## Arabidopsis thaliana At1g07840 – AT1G07840 protein

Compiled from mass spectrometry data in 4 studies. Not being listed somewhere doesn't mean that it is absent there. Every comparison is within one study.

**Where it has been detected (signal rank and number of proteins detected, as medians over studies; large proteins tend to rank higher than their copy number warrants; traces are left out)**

whole plant	no. 3200 of 8500 (2 studies, 2600 to 3700)
mature pollen	no. 2400 of 3700 (1 study)

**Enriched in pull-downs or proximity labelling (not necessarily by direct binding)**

anti-FLAG immunoprecipitates from crosslinked nuclei of Arabidopsis thaliana seedlings | VRN1-FLAG line #37 IP vs IP in wild type without the transgene | 7.9× (n=2)